Gallus gallus CDC42EP4 – CRIB domain-containing protein [E1BUR1]

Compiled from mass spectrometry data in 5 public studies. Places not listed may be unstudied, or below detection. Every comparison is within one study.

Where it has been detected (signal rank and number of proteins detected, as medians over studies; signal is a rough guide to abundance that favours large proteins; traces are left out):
- brain	rank 1000 of 6300 (1 study)
- embryonic fibroblasts	rank 1500 of 2300 (1 study)
- chondrogenic micromass culture	rank 3200 of 5900 (1 study)
- bursa of Fabricius (Gallus gallus with Reticuloendotheliosis virus)	rank 3400 of 5600 (1 study)
- midbrain	rank 3500 of 5800 (1 study)

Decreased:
- chondrogenic micromass cultures from chicken embryonic limb bud chondroprogenitor cells; day 15 vs day 1 of chondrogenic culture: quantified only in Day 1 (n=3)
- chondrogenic micromass cultures from chicken embryonic limb bud chondroprogenitor cells; day 6 vs day 1 of chondrogenic culture: quantified only in Day 1 (n=3)